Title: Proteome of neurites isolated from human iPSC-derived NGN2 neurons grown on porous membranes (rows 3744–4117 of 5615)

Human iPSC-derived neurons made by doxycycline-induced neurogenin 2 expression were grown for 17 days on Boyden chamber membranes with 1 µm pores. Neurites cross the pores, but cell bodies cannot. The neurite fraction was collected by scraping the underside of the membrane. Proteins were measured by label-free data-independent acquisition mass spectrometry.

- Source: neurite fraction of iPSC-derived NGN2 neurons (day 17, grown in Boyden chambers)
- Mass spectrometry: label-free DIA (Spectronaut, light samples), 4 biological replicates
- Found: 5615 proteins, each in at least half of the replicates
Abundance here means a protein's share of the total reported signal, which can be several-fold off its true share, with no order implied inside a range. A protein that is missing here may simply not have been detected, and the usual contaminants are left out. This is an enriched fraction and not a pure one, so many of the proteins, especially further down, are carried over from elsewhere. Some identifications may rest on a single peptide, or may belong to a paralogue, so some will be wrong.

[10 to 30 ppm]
- ATP-binding cassette sub-family D member 3 (ABCD3): usual location: peroxisome
- Golgi resident protein GCP60 (ACBD3): usual location: Golgi and mitochondrion
- Acyl-CoA-binding domain-containing protein 5 (ACBD5): usual location: peroxisome
- Peroxisomal acyl-coenzyme A oxidase 3 (ACOX3): usual location: peroxisome
- Acylphosphatase-1 (ACYP1)
- AarF domain-containing protein kinase 1 (ADCK1): usual location: mitochondrion
- Adhesion G protein-coupled receptor A1 (ADGRA1): usual location: membrane
- Protein argonaute-1 (AGO1): usual location: cytoplasm and p-body
- Protein ELYS (AHCTF1): usual location: cytoplasm and nucleus
- A-kinase anchor protein 10, mitochondrial (AKAP10): usual location: mitochondrion and membrane
- Retinal dehydrogenase 2 (ALDH1A2): usual location: cytoplasm
- Chitobiosyldiphosphodolichol beta-mannosyltransferase (ALG1): usual location: endoplasmic reticulum
- Dol-P-Man:Man(5)GlcNAc(2)-PP-Dol alpha-1,3-mannosyltransferase (ALG3): usual location: endoplasmic reticulum
- Dolichyl pyrophosphate Glc1Man9GlcNAc2 alpha-1,3-glucosyltransferase (ALG8): usual location: endoplasmic reticulum
- Alpha-ketoglutarate-dependent dioxygenase alkB homolog 4 (ALKBH4): usual location: cytoplasm and nucleus
- Anoctamin-8 (ANO8): usual location: cell membrane
- Annexin A3 (ANXA3)
- Apolipoprotein B receptor (APOBR): usual location: cell membrane
- Arfaptin-1 (ARFIP1): usual location: Golgi
- Arginase-2, mitochondrial (ARG2): usual location: mitochondrion
- Rho GTPase-activating protein 17 (ARHGAP17): usual location: membrane and cytoplasm
- Rho GTPase-activating protein 26 (ARHGAP26): usual location: endosome membrane and cytoplasm
- Rho GTPase-activating protein 33 (ARHGAP33)
- Rho GTPase-activating protein 5 (ARHGAP5): usual location: cytoplasm and cell membrane
- Rho guanine nucleotide exchange factor 1 (ARHGEF1): usual location: cytoplasm and membrane
- ADP-ribosylation factor-like protein 1 (ARL1): usual location: Golgi and membrane
- Activating signal cointegrator 1 complex subunit 1 (ASCC1): usual location: nucleus
- Aspartyl/asparaginyl beta-hydroxylase (ASPH): usual location: endoplasmic reticulum and sarcoplasmic reticulum membrane
- ATPase family AAA domain-containing protein 2B (ATAD2B): usual location: nucleus
- Cysteine protease ATG4B (ATG4B): usual location: cytoplasm and cytosol
- Calcium-transporting ATPase type 2C member 1 (ATP2C1): usual location: Golgi
- Transcriptional regulator ATRX (ATRX): usual location: nucleus and chromosome
- Beta-1,4 N-acetylgalactosaminyltransferase 1 (B4GALNT1): usual location: Golgi
- BAG family molecular chaperone regulator 1 (BAG1): usual location: nucleus and cytoplasm
- BAG family molecular chaperone regulator 3 (BAG3): usual location: nucleus and cytoplasm
- BCAS3 microtubule associated cell migration factor (BCAS3): usual location: nucleus and cytoplasm
- Dual E2 ubiquitin-conjugating enzyme/E3 ubiquitin-protein ligase BIRC6 (BIRC6): usual location: Golgi and endosome
- Bridge-like lipid transfer protein family member 3B (BLTP3B): usual location: cytoplasm and cytosol
- BCL2/adenovirus E1B 19 kDa protein-interacting protein 3-like (BNIP3L/BNIP3): usual location: nucleus and endoplasmic reticulum
- Ribosome biogenesis protein BRX1 homolog (BRIX1): usual location: nucleus and nucleolus
- Mitochondrial protein C2orf69 (C2orf69): usual location: mitochondrion
- Calcium-binding protein 39-like (CAB39L)
- Calmodulin-lysine N-methyltransferase (CAMKMT): usual location: cytoplasm and nucleus
- Guided entry of tail-anchored proteins factor CAMLG (CAMLG): usual location: endoplasmic reticulum
- Calpain small subunit 1 (CAPNS1): usual location: cytoplasm and cell membrane
- Caspase recruitment domain-containing protein 19 (CARD19): usual location: nucleus and endoplasmic reticulum
- Cytosolic arginine sensor for mTORC1 subunit 2 (CASTOR2): usual location: cytoplasm and cytosol
- 3-oxoacyl-[acyl-carrier-protein] reductase (CBR4): usual location: mitochondrion
- Coiled-coil domain-containing protein 9 (CCDC9)
- Cyclin-Y-like protein 1 (CCNYL1): usual location: cell membrane
- CD2-associated protein (CD2AP): usual location: cytoplasm and cytoskeleton
- Cell division cycle protein 27 homolog (CDC27): usual location: nucleus and cytoplasm
- Pre-mRNA-processing factor 17 (CDC40): usual location: nucleus
- Cadherin-11 (CDH11): usual location: cell membrane
- Cadherin EGF LAG seven-pass G-type receptor 2 (CELSR2): usual location: cell membrane
- Ceramide synthase 2 (CERS2): usual location: endoplasmic reticulum
- N-chimaerin (CHN1)
- Beta-chimaerin (CHN2): usual location: membrane
- Neuronal acetylcholine receptor subunit alpha-4 (CHRNA4): usual location: synaptic cell membrane and cell membrane
- Carbohydrate sulfotransferase 12 (CHST12): usual location: Golgi
- Inhibitor of nuclear factor kappa-B kinase subunit alpha (CHUK): usual location: cytoplasm and nucleus
- Cytosolic iron-sulfur assembly component 2A (CIAO2A): usual location: cytoplasm
- Cytosolic iron-sulfur assembly component 2B (CIAO2B): usual location: nucleus and cytoplasm
- Cytosolic iron-sulfur assembly component 3 (CIAO3)
- Lipid scramblase CLPTM1L (CLPTM1L): usual location: endoplasmic reticulum
- COX assembly mitochondrial protein homolog (CMC1): usual location: mitochondrion
- CKLF-like MARVEL transmembrane domain-containing protein 3 (CMTM3): usual location: membrane
- Nuclear envelope phosphatase-regulatory subunit 1 (CNEP1R1): usual location: nucleus and cytoplasm
- CCR4-NOT transcription complex subunit 11 (CNOT11): usual location: cytoplasm and nucleus
- CCR4-NOT transcription complex subunit 6-like (CNOT6L): usual location: cytoplasm and nucleus
- CCR4-NOT transcription complex subunit 9 (CNOT9): usual location: nucleus and cytoplasm
- Procollagen galactosyltransferase 1 (COLGALT1): usual location: endoplasmic reticulum
- COMM domain-containing protein 4 (COMMD4): usual location: cytoplasm and nucleus
- Copine-8 (CPNE8/CPNE9/CPNE5)
- Carbamoyl-phosphate synthase [ammonia], mitochondrial (CPS1): usual location: mitochondrion and nucleus
- Cleavage and polyadenylation specificity factor subunit 3 (CPSF3): usual location: nucleus
- Casein kinase I isoform delta (CSNK1D): usual location: cytoplasm and nucleus
- Casein kinase I isoform gamma-1 (CSNK1G1): usual location: cytoplasm
- CBP80/20-dependent translation initiation factor (CTIF): usual location: cytoplasm and perinuclear region
- Cytochrome b5 (CYB5A): usual location: endoplasmic reticulum and microsome membrane
- Cytoglobin (CYGB): usual location: cytoplasm and nucleus
- mRNA-decapping enzyme 1A (DCP1A): usual location: cytoplasm and p-body
- mRNA-decapping enzyme 1B (DCP1B): usual location: cytoplasm and nucleus
- DCN1-like protein 5 (DCUN1D5): usual location: nucleus and cytoplasm
- ATP-dependent RNA helicase DDX51 (DDX51): usual location: nucleus and nucleolus
- C-myc promoter-binding protein (DENND4A): usual location: nucleus
- Protein DENND6B (DENND6B): usual location: recycling endosome and cytoplasm
- Desumoylating isopeptidase 1 (DESI1): usual location: cytoplasm and nucleus
- Deoxyguanosine kinase, mitochondrial (DGUOK): usual location: mitochondrion
- Dehydrogenase/reductase SDR family member 1 (DHRS1): usual location: endoplasmic reticulum
- Dehydrogenase/reductase SDR family member 13 (DHRS13): usual location: secreted
- ATP-dependent RNA helicase A (DHX9): usual location: nucleus and nucleoplasm
- Double C2-like domain-containing protein alpha (DOC2A): usual location: lysosome and cytoplasmic vesicle
- 2-(3-amino-3-carboxypropyl)histidine synthase subunit 2 (DPH2)
- Diphthine methyl ester synthase (DPH5)
- Cytoplasmic dynein 2 heavy chain 1 (DYNC2H1): usual location: cytoplasm and cytoskeleton
- Interferon-induced, double-stranded RNA-activated protein kinase (EIF2AK2): usual location: cytoplasm and nucleus
- Eukaryotic translation initiation factor 3 subunit H (EIF3H): usual location: cytoplasm
- Eukaryotic translation initiation factor 3 subunit I (EIF3I): usual location: cytoplasm
- Eukaryotic translation initiation factor 3 subunit J (EIF3J): usual location: cytoplasm
- Eukaryotic initiation factor 4A-III (EIF4A3): usual location: nucleus and cytoplasm
- ELAV-like protein 1 (ELAVL1): usual location: cytoplasm and nucleus
- Protein ELFN1 (ELFN1): usual location: membrane and cell projection
- Very long chain fatty acid elongase 5 (ELOVL5): usual location: endoplasmic reticulum and cell projection
- ER membrane protein complex subunit 8 (EMC8): usual location: endoplasmic reticulum
- EMILIN-2 (EMILIN2): usual location: secreted and extracellular space
- Bis(5'-adenosyl)-triphosphatase ENPP4 (ENPP4): usual location: cell membrane
- Ephrin type-B receptor 3 (EPHB3): usual location: cell membrane and cell projection
- Epsin-3 (EPN3): usual location: cytoplasm and perinuclear region
- Bifunctional glutamate/proline--tRNA ligase (EPRS1): usual location: cytoplasm and cytosol
- Ergosterol biosynthetic protein 28 homolog (ERG28): usual location: endoplasmic reticulum
- Endoplasmic reticulum metallopeptidase 1 (ERMP1): usual location: endoplasmic reticulum
- Fatty-acid amide hydrolase 1 (FAAH): usual location: endomembrane system and cytoplasm
- Fatty acid-binding protein, brain (FABP7): usual location: cytoplasm
- Acyl-CoA (8-3)-desaturase (FADS1): usual location: endoplasmic reticulum and mitochondrion
- Fumarylacetoacetase (FAH)
- Constitutive coactivator of peroxisome proliferator-activated receptor gamma (FAM120B): usual location: nucleus
- Protein FAM13C (FAM13C)
- Phenylalanine--tRNA ligase alpha subunit (FARSA): usual location: cytoplasm
- Protocadherin Fat 3 (FAT3): usual location: membrane
- Ubiquitin-like FUBI-ribosomal protein eS30 fusion protein (FAU): usual location: cytoplasm and nucleus
- F-box only protein 21 (FBXO21)
- F-box only protein 22 (FBXO22): usual location: cytoplasm and nucleus
- F-box only protein 44 (FBXO44)
- F-BAR and double SH3 domains protein 2 (FCHSD2): usual location: cytoplasm and cell junction
- Ferrochelatase, mitochondrial (FECH): usual location: mitochondrion
- Fibroblast growth factor 12 (FGF12): usual location: nucleus
- Fibroblast growth factor receptor 1 (FGFR1): usual location: cell membrane and nucleus
- Peptidyl-prolyl cis-trans isomerase FKBP1A (FKBP1A): usual location: cytoplasm and cytosol
- Choline/ethanolamine transporter FLVCR1 (FLVCR1): usual location: cell membrane and mitochondrion
- RNA-binding protein FXR2 (FXR2): usual location: cytoplasm and cytoplasmic ribonucleoprotein granule
- Glucose-6-phosphatase 3 (G6PC3): usual location: endoplasmic reticulum
- Gigaxonin (GAN): usual location: cytoplasm and cytoskeleton
- Ganglioside-induced differentiation-associated protein 2 (GDAP2)
- Glycerophosphodiester phosphodiesterase domain-containing protein 5 (GDPD5): usual location: endomembrane system and cytoplasm
- ADP-ribosylation factor-binding protein GGA3 (GGA3): usual location: Golgi and endosome membrane
- GH3 domain-containing protein (GHDC): usual location: endoplasmic reticulum and nucleus
- GMP reductase 2 (GMPR2)
- Golgin subfamily B member 1 (GOLGB1): usual location: Golgi
- Glycerol-3-phosphate dehydrogenase 1-like protein (GPD1L): usual location: cytoplasm
- G-protein-signaling modulator 2 (GPSM2): usual location: cytoplasm and cell cortex
- Alanine aminotransferase 2 (GPT2)
- Glutamate receptor 4 (GRIA4): usual location: cell membrane and postsynaptic cell membrane
- Glutathione S-transferase kappa 1 (GSTK1): usual location: peroxisome
- General transcription factor IIH subunit 1 (GTF2H1): usual location: nucleus
- 5-taurinomethyluridine-[tRNA] synthase subunit GTPB3, mitochondrial (GTPBP3): usual location: mitochondrion and cytoplasm
- Putative histone H2B type 2-C (H2BC20P/H2BC19P): usual location: nucleus and chromosome
- Very-long-chain (3R)-3-hydroxyacyl-CoA dehydratase 2 (HACD2): usual location: endoplasmic reticulum
- Hepatoma-derived growth factor (HDGF): usual location: nucleus and cytoplasm
- HIG1 domain family member 1A, mitochondrial (HIGD1A): usual location: mitochondrion
- Heterogeneous nuclear ribonucleoprotein L (HNRNPL): usual location: nucleus and nucleoplasm
- Hippocalcin-like protein 4 (HPCAL4)
- Hyccin 2 (HYCC2): usual location: cytoplasm and cytosol
- Iduronate 2-sulfatase (IDS): usual location: lysosome
- Intraflagellar transport protein 140 homolog (IFT140): usual location: cytoplasm and cytoskeleton
- Intraflagellar transport protein 25 homolog (IFT25): usual location: cell projection and cilium
- Insulin-like growth factor 1 receptor (IGF1R): usual location: cell membrane
- Interleukin enhancer-binding factor 2 (ILF2): usual location: nucleus and nucleolus
- Inositol polyphosphate 1-phosphatase (INPP1)
- Importin-8 (IPO8): usual location: cytoplasm and nucleus
- Interferon-stimulated 20 kDa exonuclease-like 2 (ISG20L2): usual location: nucleus and nucleolus
- E3 ubiquitin-protein ligase Itchy homolog (ITCH): usual location: cell membrane and cytoplasm
- Integrin alpha-1 (ITGA1): usual location: membrane
- Inosine triphosphate pyrophosphatase (ITPA): usual location: cytoplasm
- Kazrin (KAZN): usual location: cytoplasm and cytoskeleton
- Potassium voltage-gated channel subfamily A member 2 (KCNA2): usual location: cell membrane and membrane
- Voltage-gated potassium channel KCNC1 (KCNC1): usual location: cell membrane and cell projection
- 3-ketodihydrosphingosine reductase (KDSR): usual location: endoplasmic reticulum
- Far upstream element-binding protein 2 (KHSRP): usual location: nucleus and cytoplasm
- Putative monooxygenase p33MONOX (KIAA1191): usual location: cytoplasm
- Kinesin-like protein KIF1B (KIF1B): usual location: cytoplasm and cytoskeleton
- Chromosome-associated kinesin KIF4A (KIF4A): usual location: nucleus and cytoplasm
- Kelch-like protein 22 (KLHL22): usual location: cytoplasm and cytosol
- Plasma kallikrein (KLKB1): usual location: secreted
- L-2-hydroxyglutarate dehydrogenase, mitochondrial (L2HGDH): usual location: mitochondrion
- EKC/KEOPS complex subunit LAGE3 (LAGE3): usual location: cytoplasm and nucleus
- Laminin subunit beta-1 (LAMB1): usual location: secreted and extracellular space
- LON peptidase N-terminal domain and RING finger protein 2 (LONRF2)
- Leucine-rich repeat and calponin homology domain-containing protein 1 (LRCH1): usual location: cytoplasm
- DISP complex protein LRCH3 (LRCH3): usual location: cytoplasm
- Leucine-rich repeat and fibronectin type-III domain-containing protein 4 (LRFN4): usual location: membrane
- Alpha-2-macroglobulin receptor-associated protein (LRPAP1): usual location: rough endoplasmic reticulum lumen and endoplasmic reticulum
- Leucine-rich repeat neuronal protein 1 (LRRN1): usual location: membrane
- Leucine-rich repeat transmembrane neuronal protein 4 (LRRTM4): usual location: cell membrane and postsynaptic cell membrane
- U6 snRNA-associated Sm-like protein LSm1 (LSM1): usual location: cytoplasm and p-body
- U6 snRNA-associated Sm-like protein LSm2 (LSM2): usual location: nucleus
- E3 ubiquitin-protein ligase listerin (LTN1): usual location: cytoplasm and cytosol
- Leucine zipper transcription factor-like protein 1 (LZTFL1): usual location: cytoplasm
- Mitogen-activated protein kinase kinase kinase 3 (MAP3K3)
- Methionine--tRNA ligase, mitochondrial (MARS2): usual location: mitochondrion
- Membrane-bound glycerophospholipid O-acyltransferase 2 (MBOAT2): usual location: endoplasmic reticulum
- DNA replication licensing factor MCM2 (MCM2): usual location: nucleus and chromosome
- LRP chaperone MESD (MESD): usual location: endoplasmic reticulum
- rRNA N(6)-adenosine-methyltransferase METTL5 (METTL5): usual location: nucleus and presynapse
- Malignant fibrous histiocytoma-amplified sequence 1 (MFHAS1): usual location: cytoplasm
- Microsomal glutathione S-transferase 2 (MGST2): usual location: endoplasmic reticulum and microsome membrane
- MICOS complex subunit MIC10 (MICOS10): usual location: mitochondrion
- E3 ubiquitin-protein ligase Midline-1 (MID1): usual location: cytoplasm and cytoskeleton
- Migration and invasion enhancer 1 (MIEN1): usual location: cytoplasm and cytosol
- Misshapen-like kinase 1 (MINK1): usual location: cytoplasm and postsynaptic density
- Protein MIX23 (MIX23)
- Malonyl-CoA decarboxylase, mitochondrial (MLYCD): usual location: cytoplasm and mitochondrion
- Matrix metalloproteinase-15 (MMP15): usual location: membrane
- Molybdopterin synthase catalytic subunit (MOCS2): usual location: cytoplasm and cytosol
- Adenylyltransferase and sulfurtransferase MOCS3 (MOCS3): usual location: cytoplasm and cytosol
- Large ribosomal subunit protein uL14m (MRPL14): usual location: mitochondrion
- Large ribosomal subunit protein uL2m (MRPL2): usual location: mitochondrion
- Large ribosomal subunit protein uL29m (MRPL47): usual location: mitochondrion
- Large ribosomal subunit protein mL48 (MRPL48): usual location: mitochondrion
- Small ribosomal subunit protein bS21m (MRPS21): usual location: mitochondrion
- Small ribosomal subunit protein mS33 (MRPS33): usual location: mitochondrion
- Small ribosomal subunit protein mS35 (MRPS35): usual location: mitochondrion
- Ribosome-recycling factor, mitochondrial (MRRF): usual location: mitochondrion
- Mitochondrial amidoxime-reducing component 1 (MTARC1): usual location: mitochondrion and membrane
- Mitochondrial amidoxime reducing component 2 (MTARC2): usual location: mitochondrion and peroxisome
- 5-formyltetrahydrofolate cyclo-ligase (MTHFS): usual location: cytoplasm
- Methionine synthase (MTR): usual location: cytoplasm
- E3 ubiquitin-protein ligase MYCBP2 (MYCBP2): usual location: nucleus and cell projection
- NEDD4-binding protein 1 (N4BP1): usual location: cytoplasm and cytosol
- N-alpha-acetyltransferase 80 (NAA80): usual location: cytoplasm and cytosol
- Nuclear cap-binding protein subunit 2 (NCBP2): usual location: nucleus and cytoplasm
- Arginine-hydroxylase NDUFAF5, mitochondrial (NDUFAF5): usual location: mitochondrion
- Neurofilament heavy polypeptide (NEFH): usual location: cytoplasm and cytoskeleton
- Negative elongation factor B (NELFB): usual location: nucleus
- Ribosome quality control complex subunit NEMF (NEMF): usual location: cytoplasm and cytosol
- Merlin (NF2): usual location: cell projection and filopodium membrane
- Peptide-N(4)-(N-acetyl-beta-glucosaminyl)asparagine amidase (NGLY1): usual location: cytoplasm
- Nidogen-1 (NID1): usual location: secreted and extracellular space
- Nucleoside diphosphate kinase homolog 7 (NME7): usual location: cytoplasm and cytoskeleton
- Nocturnin (NOCT): usual location: cytoplasm and nucleus
- Nucleolar protein 11 (NOL11): usual location: nucleus and nucleolus
- Atrial natriuretic peptide receptor 2 (NPR2): usual location: cell membrane
- 5-cytosine rRNA methyltransferase NSUN4 (NSUN4): usual location: mitochondrion
- Diphosphoinositol polyphosphate phosphohydrolase 3-beta (NUDT11): usual location: cytoplasm
- Tudor-interacting repair regulator protein (NUDT16L1): usual location: nucleus
- Nuclear pore complex protein Nup107 (NUP107): usual location: nucleus and nuclear pore complex
- Nuclear pore complex protein Nup160 (NUP160): usual location: nucleus and nuclear pore complex
- Nucleoporin NUP188 (NUP188): usual location: nucleus and nuclear pore complex
- NACHT and WD repeat domain-containing protein 2 (NWD2)
- 2-oxoglutarate dehydrogenase-like, mitochondrial (OGDHL): usual location: mitochondrion
- Oxysterol-binding protein 2 (OSBP2): usual location: membrane and cytoplasmic vesicle
- Oxysterol-binding protein-related protein 11 (OSBPL11): usual location: late endosome membrane and Golgi
- tRNA N6-adenosine threonylcarbamoyltransferase (OSGEP): usual location: cytoplasm and nucleus
- Deubiquitinase OTUD6B (OTUD6B)
- Oxidoreductase NAD-binding domain-containing protein 1 (OXNAD1)
- Pannexin-1 (PANX1): usual location: cell membrane and endoplasmic reticulum
- PRKC apoptosis WT1 regulator protein (PAWR): usual location: cytoplasm and nucleus
- Protein polybromo-1 (PBRM1): usual location: nucleus
- Protocadherin gamma-B2 (PCDHGB2): usual location: cell membrane
- Pre-mRNA cleavage complex 2 protein Pcf11 (PCF11): usual location: nucleus
- Pericentrin (PCNT): usual location: cytoplasm and cytoskeleton
- Dual specificity calcium/calmodulin-dependent 3',5'-cyclic nucleotide phosphodiesterase 1B (PDE1B): usual location: cytoplasm and cytosol
- Platelet-derived growth factor D (PDGFD): usual location: secreted
- Pyridoxal-dependent decarboxylase domain-containing protein 1 (PDXDC1)
- PDZ domain-containing protein 11 (PDZD11): usual location: secreted and cytoplasm
- PDZ domain-containing protein 8 (PDZD8): usual location: endoplasmic reticulum
- E3 ubiquitin-protein ligase pellino homolog 2 (PELI2)
- Prefoldin subunit 5 (PFDN5): usual location: nucleus and cytoplasm
- GPI-anchor transamidase (PIGK): usual location: endoplasmic reticulum
- Phosphatidylinositol 4,5-bisphosphate 3-kinase catalytic subunit alpha isoform (PIK3CA)
- Phosphatidylinositol 4,5-bisphosphate 3-kinase catalytic subunit delta isoform (PIK3CD): usual location: cytoplasm
- Phosphatidylinositol 3-kinase regulatory subunit alpha (PIK3R1)
- Type 2 phosphatidylinositol 4,5-bisphosphate 4-phosphatase (PIP4P2): usual location: late endosome membrane and lysosome
- Patatin-like phospholipase domain-containing protein 6 (PNPLA6): usual location: endoplasmic reticulum
- DNA-directed RNA polymerase II subunit GRINL1A (POLR2M): usual location: nucleus
- DNA-directed RNA polymerase III subunit RPC1 (POLR3A): usual location: nucleus and cytoplasm
- DNA-directed RNA polymerase, mitochondrial (POLRMT): usual location: mitochondrion
- Protein phosphatase 1L (PPM1L): usual location: membrane
- Serine/threonine-protein phosphatase 1 regulatory subunit 10 (PPP1R10): usual location: nucleus and chromosome
- Lysosomal Pro-X carboxypeptidase (PRCP): usual location: lysosome
- Phosphatidylinositol 3,4,5-trisphosphate-dependent Rac exchanger 1 protein (PREX1): usual location: cytoplasm and cytosol
- 5'-AMP-activated protein kinase subunit beta-1 (PRKAB1)
- cAMP-dependent protein kinase type I-alpha regulatory subunit (PRKAR1A): usual location: cell membrane
- DNA-dependent protein kinase catalytic subunit (PRKDC): usual location: nucleus and nucleolus
- PH and SEC7 domain-containing protein 3 (PSD3): usual location: cell membrane and cell projection
- 26S proteasome non-ATPase regulatory subunit 9 (PSMD9)
- Proteasome assembly chaperone 1 (PSMG1): usual location: cytoplasm and endoplasmic reticulum
- Prostaglandin reductase 3 (PTGR3): usual location: peroxisome
- Peptidyl-tRNA hydrolase (PTRH1)
- 6-pyruvoyl tetrahydrobiopterin synthase (PTS)
- Periodic tryptophan protein 1 homolog (PWP1): usual location: nucleus and nucleolus
- Glutamine and serine-rich protein 1 (QSER1): usual location: chromosome
- Queuine tRNA-ribosyltransferase catalytic subunit 1 (QTRT1): usual location: cytoplasm and mitochondrion
- Ras-related protein Rab-43 (RAB43): usual location: cytoplasmic vesicle and phagosome
- Rab9 effector protein with kelch motifs (RABEPK): usual location: cytoplasm and endosome membrane
- Ran-binding protein 9 (RANBP9): usual location: cytoplasm and nucleus
- Ras-specific guanine nucleotide-releasing factor 1 (RASGRF1)
- Histone-binding protein RBBP4 (RBBP4): usual location: nucleus and chromosome
- RNA-binding protein 8A (RBM8A): usual location: nucleus and cytoplasm
- RalBP1-associated Eps domain-containing protein 2 (REPS2): usual location: cytoplasm
- Proto-oncogene tyrosine-protein kinase receptor Ret (RET): usual location: cell membrane and endosome membrane
- Ribonuclease H2 subunit C (RNASEH2C): usual location: nucleus
- E3 ubiquitin-protein ligase RNF126 (RNF126): usual location: cytoplasm and nucleus
- E3 ubiquitin-protein ligase RNF149 (RNF149): usual location: membrane
- E3 ubiquitin-protein ligase RNF31 (RNF31): usual location: cytoplasm
- Rabphilin-3A (RPH3A): usual location: cytoplasmic vesicle and secretory vesicle
- Large ribosomal subunit protein uL1 (RPL10A): usual location: cytoplasm
- Large ribosomal subunit protein eL19 (RPL19): usual location: cytoplasm
- Large ribosomal subunit protein eL8 (RPL7A): usual location: cytoplasm
- Small ribosomal subunit protein uS12 (RPS23): usual location: cytoplasm and cytosol
- Small ribosomal subunit protein eS26 (RPS26): usual location: cytoplasm and cytosol
- Ras-related GTP-binding protein C (RRAGC): usual location: cytoplasm and nucleus
- Ras-related protein R-Ras (RRAS): usual location: cell membrane
- Ribosomal L1 domain-containing protein 1 (RSL1D1): usual location: nucleus and nucleolus
- Small COPII coat GTPase SAR1B (SAR1B): usual location: endoplasmic reticulum and Golgi
- Myotubularin-related protein 13 (SBF2): usual location: cytoplasm and perinuclear region
- Protein sidekick-1 (SDK1): usual location: cell membrane and synapse
- Selenoprotein H (SELENOH)
- Protein SERAC1 (SERAC1): usual location: mitochondrion and endoplasmic reticulum
- Serine incorporator 3 (SERINC3): usual location: cell membrane and Golgi
- Splicing factor 3B subunit 3 (SF3B3): usual location: nucleus
- Sideroflexin-4 (SFXN4): usual location: mitochondrion
- Vesicular glutamate transporter 1 (SLC17A7): usual location: cytoplasmic vesicle and secretory vesicle
- Brain mitochondrial carrier protein 1 (SLC25A14): usual location: mitochondrion
- Mitochondrial basic amino acids transporter (SLC25A29): usual location: mitochondrion
- Proton myo-inositol cotransporter (SLC2A13): usual location: cell membrane
- Proton-coupled zinc antiporter SLC30A1 (SLC30A1): usual location: cell membrane and basolateral cell membrane
- Zinc transporter ZIP11 (SLC39A11): usual location: cell membrane and nucleus
- Choline transporter-like protein 1 (SLC44A1): usual location: cell membrane and mitochondrion
- Sodium/myo-inositol cotransporter (SLC5A3): usual location: apical cell membrane and basolateral cell membrane
- Ribosome biogenesis protein SLX9 homolog (SLX9): usual location: nucleus and nucleolus
- Serine/threonine-protein kinase SMG1 (SMG1): usual location: nucleus and cytoplasm
- U2 small nuclear ribonucleoprotein A' (SNRPA1): usual location: nucleus
- VPS10 domain-containing receptor SorCS2 (SORCS2): usual location: cell membrane and cell projection
- Ankyrin repeat domain-containing protein SOWAHC (SOWAHC)
- Sperm-associated antigen 7 (SPAG7): usual location: nucleus
- Spermatogenesis-associated protein 20 (SPATA20): usual location: secreted
- Spermatogenesis-associated protein 33 (SPATA33): usual location: cytoplasm and cytosol
- Testican-2 (SPOCK2): usual location: secreted and extracellular space
- Testican-3 (SPOCK3): usual location: secreted and extracellular space
- Sequestosome-1 (SQSTM1): usual location: cytoplasmic vesicle and autophagosome
- Signal recognition particle 9 kDa protein (SRP9): usual location: cytoplasm
- SRSF protein kinase 2 (SRPK2): usual location: cytoplasm and nucleus
- Serine/arginine-rich splicing factor 5 (SRSF5): usual location: nucleus
- STARD3 N-terminal-like protein (STARD3NL): usual location: late endosome membrane
- Serine/threonine-protein kinase 38 (STK38): usual location: nucleus and cytoplasm
- Syntaxin-4 (STX4): usual location: cell membrane and cell projection
- Syntaxin-binding protein 6 (STXBP6): usual location: cytoplasm and membrane
- Activated RNA polymerase II transcriptional coactivator p15 (SUB1): usual location: nucleus
- TGF-beta-activated kinase 1 and MAP3K7-binding protein 2 (TAB2): usual location: membrane and endosome membrane
- Transforming acidic coiled-coil-containing protein 1 (TACC1): usual location: cytoplasm and nucleus
- Translational activator of cytochrome c oxidase 1 (TACO1): usual location: mitochondrion
- Transgelin-2 (TAGLN2)
- Threonine--tRNA ligase, mitochondrial (TARS2): usual location: mitochondrion
- Threonine--tRNA ligase 2, cytoplasmic (TARS3): usual location: cytoplasm and nucleus
- Tectonin beta-propeller repeat-containing protein 2 (TECPR2)
- Transmembrane protein 120B (TMEM120B): usual location: nucleus
- Transmembrane protein 127 (TMEM127): usual location: cell membrane and cytoplasm
- Membralin (TMEM259): usual location: endoplasmic reticulum
- Protein O-mannosyl-transferase TMTC4 (TMTC4): usual location: membrane and endoplasmic reticulum
- TNF receptor-associated factor 2 (TRAF2): usual location: cytoplasm
- Trafficking protein particle complex subunit 10 (TRAPPC10): usual location: Golgi
- Trafficking protein particle complex subunit 11 (TRAPPC11): usual location: Golgi
- E3 ubiquitin-protein ligase TRIM17 (TRIM17): usual location: cytoplasm and lysosome
- tRNA (guanine(27)-N(2))-dimethyltransferase (TRMT1L): usual location: nucleus and nucleolus
- Gamma-taxilin (TXLNG): usual location: nucleus and cytoplasm
- Ubiquitin-conjugating enzyme E2 J1 (UBE2J1): usual location: endoplasmic reticulum
- Ubiquitin-like protein 4A (UBL4A): usual location: cytoplasm and cytosol
- UBX domain-containing protein 4 (UBXN4): usual location: endoplasmic reticulum and nucleus
- UL16-binding protein 3 (ULBP3): usual location: cell membrane
- Vang-like protein 1 (VANGL1): usual location: cell membrane
- Valine--tRNA ligase, mitochondrial (VARS2): usual location: mitochondrion
- Guanine nucleotide exchange factor VAV3 (VAV3)
- Vam6/Vps39-like protein (VPS39): usual location: cytoplasm and lysosome
- Vesicle transport through interaction with t-SNAREs homolog 1A (VTI1A): usual location: cytoplasmic vesicle and Golgi
- 5'-3' exoribonuclease 2 (XRN2): usual location: nucleus and nucleolus
- Y-box-binding protein 1 (YBX1): usual location: cytoplasm and nucleus
- Protein YIF1B (YIF1B): usual location: endoplasmic reticulum and Golgi
- YTH domain-containing family protein 3 (YTHDF3): usual location: cytoplasm and cytosol
- Protein archease (ZBTB8OS)
- Palmitoyltransferase ZDHHC14 (ZDHHC14): usual location: endoplasmic reticulum and Golgi
- Palmitoyltransferase ZDHHC4 (ZDHHC4): usual location: endoplasmic reticulum and Golgi
- Zinc finger translocation-associated protein (ZFTA)
- E3 ubiquitin-protein ligase ZNRF2 (ZNRF2): usual location: endosome membrane and lysosome